# metH (Methionine synthase), Escherichia coli

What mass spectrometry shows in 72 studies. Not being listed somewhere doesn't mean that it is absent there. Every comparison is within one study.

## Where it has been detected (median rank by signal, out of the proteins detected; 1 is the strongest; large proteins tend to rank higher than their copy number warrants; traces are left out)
* cultured cells (Escherichia coli with Piromyces finnis)	no. 240 of 1600 (1 study)
* cultured cells (Escherichia coli with Escherichia virus T7)	no. 570 of 2700 (1 study)
* cultured cells	no. 560 of 1700 (61 studies, middle half 370 to 940)
* biofilm	no. 820 of 2100 (2 studies, 600 to 1000)
* cultured cells (Escherichia coli with Eggerthella lenta)	no. 720 of 1300 (1 study)
* cultured cells (Escherichia coli with Escherichia phage hildybeyeler)	no. 980 of 2400 (1 study)

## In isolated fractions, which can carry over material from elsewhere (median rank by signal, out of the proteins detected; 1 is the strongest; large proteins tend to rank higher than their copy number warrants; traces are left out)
* cultured cells, protein aggregates	no. 210 of 2400 (1 study)
* culture medium (Escherichia phage lambda with Escherichia coli)	no. 290 of 1500 (1 study)
* cultured cells, soluble fraction	no. 350 of 2100 (1 study)
* cultured cells, OOPS interphase	no. 310 of 1100 (1 study)

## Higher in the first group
* uropathogenic Escherichia coli CFT073 cells grown in MOPS glucose minimal medium | aerobic vs anaerobic growth, wild type | 2.4x (n=3)
* Escherichia coli K-12 MG1655 cells grown in MOPS glucose minimal medium | aerobic vs anaerobic growth, wild type | 1.7x (n=3)
* Escherichia coli K-12 cells growing in LB | 90 min outgrowth vs stationary phase (0 min) | 1.9x (n=2)
* Escherichia coli K-12 MG1655 cells grown in Gutnick minimal medium and nitrogen-starved for 24 h | hfq deletion vs wild type | 1.7x (n=3)
* Escherichia coli K-12 MG1655 cultures | 5x rnpA49 amplification vs rnpA49 parent, both at 40 C | 1.4x (n=2)
* engineered formatotrophic Escherichia coli K4 strains carrying the mevalonate pathway plasmid | evolved K4Me2 vs K4e parental strain, during mevalonate production | 2.5x (n=4)
* engineered formatotrophic Escherichia coli K4 strains | evolved K4Me2 vs K4e parental strain | 1.7x (n=3)
* human SNU-C5 colorectal cancer cells | EPEC-1 infection (2 h) vs uninfected | 8.8x (n=2)
* human SNU-C5 colorectal cancer cells | EPEC-2 infection (2 h) vs uninfected | 6.3x (n=2)
* human SNU-C5 colorectal cancer cells | EPEC-1 TirAA infection (2 h) vs uninfected | 9.5x (n=2)

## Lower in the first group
* Escherichia coli K-12 cells | editing-deficient IleRS vs wild-type IleRS, both with clpB deletion and valine added | 2.5x (n=4)
* Escherichia coli K-12 cells | editing-deficient IleRS vs wild-type IleRS, both with clpB deletion and norvaline added | 2.5x (n=4)
* Escherichia coli K-12 cells | valine added vs no addition, editing-deficient IleRS with clpB deletion | 2.8x (n=4)
* Escherichia coli K-12 cells | valine added vs no addition, editing-deficient IleRS | 2.5x (n=4)
* Escherichia coli W3110 Δrha cells carrying a rhamnose-inducible expression vector, grown in LB | periplasmic hGH production (OmpA signal peptide) vs empty vector | 1.7x (n=3)
* uropathogenic Escherichia coli CFT073 cells grown in MOPS glucose minimal medium | fur deletion vs wild type, anaerobic growth | 1.8x (n=3)
* Escherichia coli K-12 MG1655 cells grown in MOPS glucose minimal medium | fur deletion vs wild type, anaerobic growth | 2.3x (n=3)
* Escherichia coli K-12 MG1655 cells grown in MOPS glucose minimal medium | fur deletion vs wild type, aerobic growth | 2x (n=3)
* extraintestinal pathogenic Escherichia coli strain UTI89 grown in LB to mid-log phase | miaA deletion vs wild type | 1.8x (n=3)
* Escherichia coli MG1655 cultures grown to mid-log phase | relA spoT double mutant vs wild type | 2x (n=3)
* Escherichia coli K-12 MG1655 cells grown in Gutnick minimal medium and nitrogen-starved for 24 h | sdsR deletion vs wild type | 1.4x (n=3)
* Escherichia coli K-12 cultures | reduced CM-AMP1 (sub-lethal) vs untreated | 1.8x (n=5)
* Escherichia coli ATCC 25922 grown to early stationary phase in Mueller-Hinton broth | nitroxoline-resistant mutant M10 vs wild type | 1.6x (n=4)
* Escherichia coli BW25113 cells grown in M9 minimal medium | glucose plus casamino acids vs glucose only, wild type | 3.6x (n=3)
* Escherichia coli BW25113 cells grown in M9 minimal medium | glucose plus casamino acids vs glucose only, argR deletion | 3.5x (n=3)
* Escherichia coli cells grown in M9 minimal medium | glucose plus casamino acids vs glucose only, strain LY177 | 1.7x (n=3)

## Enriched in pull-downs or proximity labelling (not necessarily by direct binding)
* probe-labelled proteins enriched from live Escherichia coli K12 ΔpdxJ cells | PL6 probe enrichment vs DMSO | 3.3x (n=3)
* photoaffinity probe streptavidin pull-downs from Escherichia coli K-12 lysate | phosphohistidine analog probe pull-down vs methyl control probe pull-down | 7.7x (n=3)